## V5HMB7, Peptidase M20 domain-containing protein 2, Ixodes ricinus

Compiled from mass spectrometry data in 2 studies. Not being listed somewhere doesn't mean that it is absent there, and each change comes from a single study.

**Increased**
midgut of Ixodes ricinus nymphs | fully fed vs unfed | 2.7× (n=3)
midgut of adult female Ixodes ricinus ticks | 11 days after detachment vs unfed | 2.9× (n=3)

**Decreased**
midgut of adult female Ixodes ricinus ticks | 5 days of feeding vs unfed | quantified only in Unfed (n=3)